## APY7 Probable apyrase 7, Arabidopsis thaliana

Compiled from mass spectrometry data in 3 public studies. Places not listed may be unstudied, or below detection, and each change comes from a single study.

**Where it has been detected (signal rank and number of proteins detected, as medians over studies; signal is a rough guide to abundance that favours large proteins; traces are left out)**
• root; no. 3500 of 7800 (2 studies, 2400 to 4600)

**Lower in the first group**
• seeds of Arabidopsis thaliana accession Cvi-0 | imbibed (48 h) vs after-ripened seeds, monosomal fraction | 2.9x (n=3)
• seeds of Arabidopsis thaliana accession Cvi-0 vs seeds of Arabidopsis thaliana accession Col-0 | Cvi-0 vs Col-0, imbibed seeds, monosomal fraction | 3.5x (n=3)